Proteasome activator complex subunit 2 (PSME2) in Homo sapiens (entries 1 to 253 of 1268)

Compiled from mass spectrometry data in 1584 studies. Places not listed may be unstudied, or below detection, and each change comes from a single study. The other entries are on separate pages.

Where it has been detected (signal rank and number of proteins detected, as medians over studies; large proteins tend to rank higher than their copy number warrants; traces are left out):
lung alveoli	#16 of 1700 (1 study)
mature scar	#20 of 1400 (1 study)
lymphoma cell lines	#92 of 9100 (1 study)
memory T cells	#92 of 5500 (1 study)
jejunal mucosa	#100 of 6400 (1 study)
SD-1 cells	#110 of 5700 (1 study)
CD4+ CAR-T cells	#110 of 5100 (1 study)
naive T cells	#120 of 5400 (1 study)
monocyte-derived mature dendritic cells (Homo sapiens with Human alphaherpesvirus 1)	#100 of 3900 (1 study)
jejunal enterocytes	#130 of 6200 (1 study)
induced regulatory T cells	#99 of 3500 (1 study)
monocyte-derived mature dendritic cells	#110 of 3900 (1 study)
mature monocyte-derived dendritic cells	#110 of 3800 (1 study)
mobilized peripheral blood CD34+ cells	#170 of 8300 (1 study)
HepAD38 cells	#130 of 4400 (1 study)
pancreatic cancer cell lines	#110 of 3500 (1 study)
conventional CD4+ T cells	#100 of 3000 (1 study)
monocyte-derived mature dendritic cells (Homo sapiens with Human alphaherpesvirus 2)	#120 of 3900 (1 study)
pericytes (Homo sapiens with Severe acute respiratory syndrome coronavirus 2)	#160 of 6500 (1 study)
pericytes (Homo sapiens with Human immunodeficiency virus 1 with Severe acute respiratory syndrome coronavirus 2)	#160 of 6500 (1 study)
mature monocyte-derived dendritic cells (Homo sapiens with human herpesvirus 2)	#120 of 3800 (1 study)
PSN1 cells	#190 of 8900 (1 study)
T2 cells	#140 of 4700 (1 study)
macrophages	#120 of 3600 (2 studies, 84 to 170)
stem cell-derived cardiomyocyte aggregates	#130 of 4000 (1 study)
SeAx cells	#130 of 3500 (1 study)
thymus	#120 of 3100 (1 study)
CD3+ T cells	#120 of 3100 (1 study)
T cells	#140 of 3700 (7 studies, 45 to 260)
leukemic stem/progenitor cells	#200 of 7800 (1 study)
BxPC-3 cells	#130 of 3300 (3 studies, 130 to 700)
adrenal medulla	#110 of 2400 (1 study)
regulatory T cells	#130 of 3100 (1 study)
HCC827 cells	#160 of 4500 (2 studies, 41 to 270)
mature monocyte-derived dendritic cells (Homo sapiens with human herpesvirus 1)	#140 of 3800 (1 study)
nasal epithelium ALI culture (Homo sapiens with Severe acute respiratory syndrome coronavirus 2)	#160 of 4300 (1 study)
nasal epithelium ALI culture	#170 of 4300 (1 study)
CD4+CCR6+ T cells	#180 of 5000 (1 study)
CD34+ hematopoietic stem/progenitor cells	#220 of 7000 (1 study)
activated CD4+ T cells	#150 of 3400 (1 study)
MDA-MB-436 cells	#110 of 1600 (1 study)
JeKo-1 cells	#200 of 5500 (1 study)
umbilical cord blood	#130 of 2200 (1 study)
tumor interstitial fluid	#130 of 2200 (1 study)
terminal ileum	#110 of 1500 (1 study)
CD8+ T cell clones	#150 of 2800 (1 study)
epithelial cells	#160 of 2900 (1 study)
CD4+ T cells	#150 of 2700 (5 studies, 100 to 2000)
adrenal gland	#230 of 6300 (3 studies, 190 to 580)
NCI-H660 cells	#290 of 9500 (1 study)
distal colon	#120 of 1600 (1 study)
BT40 cells	#200 of 4600 (1 study)
colon goblet cells	#250 of 6800 (1 study)
iPSC-derived neural stem cells (Homo sapiens with Dengue virus)	#120 of 1500 (1 study)
circulating osteoprogenitor cells	#160 of 2900 (1 study)
patient-derived tumoroids	#260 of 6600 (1 study)
SW1990 cells	#260 of 7000 (1 study)
iPSC-derived neural stem cells	#120 of 1500 (1 study)
cultured cancer cells	#290 of 8300 (1 study)
A549 cells (Homo sapiens with Influenza A virus)	#270 of 7100 (4 studies, 260 to 820)
HMy2.C1R cells	#280 of 7700 (1 study)
CD8+ CAR-T cells	#260 of 6400 (1 study)
ileum	#200 of 3500 (1 study)
proximal colon	#130 of 1600 (1 study)
OSU-CLL cells	#97 of 840 (1 study)
PNT1A cells	#250 of 5300 (1 study)
SW1463 cells	#320 of 8600 (1 study)
bone marrow plasma cells	#250 of 4900 (2 studies, 190 to 300)
Ewing sarcoma cells	#300 of 7300 (1 study)
H226 cells	#200 of 3100 (1 study)
HCC1937 cells	#220 of 4100 (1 study)
ocular surface	#150 of 1600 (1 study)
VL-17A cells	#290 of 6100 (1 study)
KM12SM cells	#310 of 6700 (1 study)
NALM-6 cells	#340 of 8100 (1 study)
cholangiocytes	#330 of 7500 (1 study)
Ramos cells	#260 of 4500 (5 studies, 96 to 580)
intestinal epithelial cell monolayers	#290 of 5500 (1 study)
metastatic tumor	#180 of 2100 (1 study)
OV81.2 cells	#330 of 7200 (1 study)
THP-1 cells (Homo sapiens with Mycobacterium marinum)	#220 of 3100 (1 study)
MM.1S cells	#300 of 5600 (8 studies, middle half 260 to 540)
lymphoblastoid cells	#240 of 3600 (2 studies, 79 to 400)
ovarian tumor	#340 of 7300 (3 studies, 260 to 470)
SUIT-2.028 cells	#170 of 1700 (1 study)
OE19 cells	#230 of 3200 (1 study)
monocytes (Homo sapiens with Zika virus)	#220 of 2800 (1 study)
THP-1 cells (Homo sapiens with Semliki Forest virus)	#290 of 4900 (1 study)
pericytes	#340 of 6500 (1 study)
SET-2 cells	#320 of 5900 (1 study)
HPAF-II cells	#220 of 2700 (3 studies, 53 to 630)
head and neck squamous cell carcinoma tumor	#420 of 9200 (1 study)
LP-1 cells	#390 of 8100 (1 study)
CD34+ bone marrow cells	#280 of 4100 (1 study)
A431 cells	#340 of 6200 (4 studies, 160 to 950)
ALL-SIL cells	#250 of 3300 (1 study)
H4 cells	#320 of 5100 (1 study)
osteoblasts	#380 of 7100 (1 study)
RS4;11 cells	#340 of 5800 (1 study)
pancreatic ductal adenocarcinoma xenograft (Homo sapiens with Mus musculus)	#240 of 2800 (1 study)
Jurkat cells	#350 of 5600 (19 studies, middle half 240 to 620)
peripheral blood leukemia cells	#350 of 5600 (3 studies, 270 to 440)
colorectal tumor	#300 of 4000 (5 studies, 200 to 420)
A2780 cells	#370 of 6100 (4 studies, 250 to 1400)
exocrine pancreas parenchyma	#230 of 2500 (1 study)
naive B cells	#270 of 3300 (2 studies, 190 to 350)
AMO-1 cells	#300 of 3900 (2 studies, 130 to 470)
MOLT-16 cells	#280 of 3400 (1 study)
patient-derived glioblastoma cells	#310 of 4100 (1 study)
H4 neuroglioma cells	#280 of 3500 (1 study)
KM12C cells	#400 of 6800 (1 study)
A375R cells	#370 of 5600 (1 study)
LS180 cells	#510 of 11000 (1 study)
OCI-Ly1 cells	#440 of 7900 (1 study)
pancreatic neuroendocrine neoplasm	#410 of 7000 (1 study)
MOLT-4 cells	#370 of 5600 (2 studies, 360 to 380)
EOL-1 cells	#380 of 5900 (1 study)
CFPAC-1 cells	#230 of 2200 (2 studies, 180 to 290)
OPM-2 cells	#450 of 8100 (1 study)
MFM223 and MDA-MB-231 cells	#420 of 6900 (1 study)
OE33 cells	#340 of 4600 (2 studies, 200 to 470)
jejunal enteroids	#410 of 6700 (1 study)
HEL cells	#380 of 5500 (1 study)
MV4-11 cells	#400 of 6300 (6 studies, 200 to 770)
transplanted colon organoids	#350 of 4700 (1 study)
CCRF-CEM cells	#310 of 3600 (1 study)
colorectal adenoma	#370 of 5200 (2 studies, 290 to 460)
A549 cells (Homo sapiens with Influenza B virus)	#380 of 5300 (1 study)
MM6 cells	#400 of 5900 (1 study)
tear fluid	#250 of 2400 (7 studies, 160 to 290)
HMEC-1 cells	#300 of 3300 (1 study)
ME-1 cells	#400 of 5800 (1 study)
MDA-MB-415 cells	#330 of 4000 (1 study)
H292 cells	#220 of 1700 (1 study)
SCC61 cells	#310 of 3300 (1 study)
THP-1 macrophages	#340 of 4000 (10 studies, middle half 260 to 470)
intestinal organoid monolayers (Homo sapiens with microbial community)	#430 of 6300 (1 study)
pancreatic ductal adenocarcinoma cells	#200 of 1400 (1 study)
LS1034 cells	#480 of 7900 (1 study)
Merkel cell carcinoma xenograft tumor (Homo sapiens with Mus musculus)	#560 of 11000 (1 study)
white blood cells	#250 of 2100 (2 studies, 160 to 340)
TT cells	#490 of 8100 (1 study)
SCaBER cells	#400 of 5400 (1 study)
lung tumor	#380 of 4700 (5 studies, 150 to 530)
ML-2 cells	#420 of 5800 (1 study)
SQ20B cells	#310 of 3200 (1 study)
ABC-1 cells	#320 of 3300 (1 study)
OKF6/TERT1 cells	#360 of 4100 (1 study)
JSQ-3 cells	#320 of 3300 (1 study)
monocytes	#300 of 2900 (4 studies, 180 to 420)
colon mucosa	#340 of 3700 (4 studies, 290 to 520)
MKL-1 cells (Homo sapiens with Merkel cell polyomavirus)	#350 of 3900 (1 study)
astrocytes (Homo sapiens with Severe acute respiratory syndrome coronavirus 2)	#420 of 5600 (1 study)
Mono-Mac-6 cells	#440 of 6000 (1 study)
chronic lymphocytic leukemia cells	#350 of 3800 (3 studies, 170 to 750)
Capan-2 cells	#280 of 2400 (3 studies, 190 to 420)
giant cell tumor of bone cells	#480 of 7000 (1 study)
KG-1a cells	#450 of 6000 (1 study)
differentiated neural progenitor cells	#440 of 5900 (1 study)
QH cells	#340 of 3500 (1 study)
NCI-H2030 cells	#430 of 5600 (2 studies, 410 to 460)
HepG2 cells	#450 of 5800 (21 studies, middle half 290 to 730)
paraganglioma	#340 of 3500 (1 study)
bone marrow leukemic blasts	#270 of 2200 (1 study)
CaOV3 cells	#420 of 5000 (1 study)
P12-ICHIKAWA cells	#340 of 3300 (1 study)
DAOY cells	#450 of 5900 (2 studies, 430 to 470)
hepatocytes	#350 of 3500 (7 studies, 250 to 700)
peripheral blood AML blasts	#440 of 5500 (1 study)
tumor-associated macrophages	#400 of 4700 (2 studies, 190 to 620)
DKFZ-BT66 cells	#450 of 5700 (1 study)
carotid artery	#280 of 2200 (1 study)
cervical squamous cell carcinoma cells	#480 of 6300 (1 study)
Huh1 cells	#460 of 5900 (2 studies, 430 to 490)
colon cancer cells	#470 of 6100 (1 study)
A549-hACE2 cells (Homo sapiens with Severe acute respiratory syndrome coronavirus 2)	#500 of 6700 (1 study)
CD8+ T cells	#300 of 2400 (4 studies, 150 to 390)
dental pulp stem cells	#410 of 4400 (1 study)
reticulocytes	#210 of 1200 (1 study)
PEER cells	#360 of 3400 (1 study)
iPSC-derived neural stem cells (Homo sapiens with Zika virus)	#240 of 1500 (1 study)
ChiPS4 cells	#390 of 3900 (1 study)
hTERT RPE-1 cells	#530 of 7100 (3 studies, 440 to 1200)
pancreatic tumor	#450 of 5100 (4 studies, 380 to 520)
KGN cells	#410 of 4100 (3 studies, 350 to 640)
GAMG cells	#530 of 7000 (2 studies, 430 to 640)
stratum corneum	#380 of 3500 (1 study)
BT-474 cells	#490 of 5800 (4 studies, 200 to 860)
T-ALL cells	#440 of 4800 (2 studies, 360 to 530)
OCI-AML3 cells	#420 of 4300 (3 studies, 220 to 480)
liver	#440 of 4700 (20 studies, middle half 380 to 710)
KMS-34 cells	#440 of 4700 (1 study)
peripheral blood mononuclear cells	#500 of 5900 (5 studies, 310 to 900)
skin-derived mast cells	#410 of 4100 (1 study)
OVSAHO cells	#460 of 5000 (1 study)
low-grade serous ovarian carcinoma cell lines	#480 of 5500 (1 study)
prostate cancer organoids	#550 of 7100 (1 study)
Caki-1 cells	#300 of 2200 (3 studies, 96 to 900)
BJ-5ta cells	#520 of 6400 (1 study)
PC-3 cells	#500 of 5800 (10 studies, middle half 430 to 960)
tonsil	#390 of 3600 (2 studies, 320 to 470)
microglia	#560 of 7200 (1 study)
HPAC cells	#310 of 2200 (2 studies, 220 to 400)
skull	#430 of 4200 (2 studies, 320 to 540)
SUIT-2 cells	#320 of 2300 (2 studies, 210 to 420)
HUVEC-CS cells	#510 of 5900 (1 study)
A549-hACE2 cells	#540 of 6700 (1 study)
colon	#440 of 4300 (9 studies, middle half 390 to 540)
organotypic epidermis	#540 of 6700 (1 study)
myotubes	#330 of 2500 (3 studies, 290 to 1500)
pelvis	#490 of 5400 (1 study)
ascending colon	#320 of 2300 (1 study)
EA.hy926 cells	#590 of 7900 (2 studies, 390 to 800)
THP-1 cells	#440 of 4400 (19 studies, middle half 300 to 550)
upper respiratory tract swabs (Homo sapiens with Severe acute respiratory syndrome coronavirus 2)	#230 of 1200 (1 study)
bone marrow mesenchymal stem cells	#430 of 4000 (3 studies, 410 to 1200)
HSB-2 cells	#390 of 3300 (1 study)
skin organoid epidermis	#570 of 7100 (1 study)
monocyte-derived macrophages	#400 of 3400 (11 studies, middle half 320 to 490)
SU-DIPGXIII cells	#350 of 2600 (1 study)
OVCAR-8 cells	#530 of 6000 (3 studies, 450 to 1000)
RD cells	#600 of 7700 (2 studies, 580 to 620)
enteroids	#540 of 6300 (1 study)
blood	#210 of 950 (3 studies, 140 to 950)
NCI-H292 cells	#310 of 2000 (1 study)
monocyte-derived dendritic cells	#320 of 2100 (1 study)
BT12 cells	#340 of 2400 (1 study)
articular chondrocytes	#590 of 7200 (1 study)
bladder cancer cell lines	#480 of 4900 (1 study)
bone marrow	#430 of 3800 (2 studies, 250 to 610)
KM12L4a cells	#520 of 5600 (1 study)
NB4 cells	#490 of 4900 (2 studies, 170 to 810)
peripheral blood leukocytes	#450 of 4100 (1 study)
pancreatic duct-like organoids	#500 of 5200 (2 studies, 210 to 800)
MDA-MB-468 cells	#520 of 5600 (5 studies, 270 to 1100)
BT-549 cells	#540 of 5900 (4 studies, 320 to 880)
SiHa cells (Homo sapiens with Human papillomavirus type 16)	#440 of 3900 (1 study)
Huh7 cells (Homo sapiens with SARS coronavirus)	#570 of 6500 (1 study)
nasopharyngeal swab (Homo sapiens with Severe acute respiratory syndrome coronavirus 2)	#71 of 100 (1 study)
LX-2 cells	#610 of 7300 (2 studies, 280 to 940)
lentoid bodies	#660 of 8700 (1 study)
Calu-3 cells (Homo sapiens with Severe acute respiratory syndrome coronavirus 2)	#610 of 7400 (4 studies, 370 to 950)
BT-20 cells	#560 of 6000 (2 studies, 280 to 830)
WaGa cells (Homo sapiens with Merkel cell polyomavirus)	#460 of 4200 (1 study)
colorectal cancer organoids	#490 of 4600 (4 studies, 210 to 1200)
epidermis of skin equivalent	#440 of 3700 (1 study)
lung adenocarcinoma cells	#540 of 5600 (3 studies, 360 to 960)
astrocytes (Homo sapiens with Human immunodeficiency virus 1 with Severe acute respiratory syndrome coronavirus 2)	#540 of 5600 (1 study)
vertebra	#550 of 5700 (1 study)
MCF7 and T47D cells	#630 of 7400 (1 study)
gastric cancer cell lines	#640 of 7500 (1 study)
MD55A3 cells	#650 of 7700 (1 study)
neutrophils	#400 of 2900 (5 studies, 150 to 880)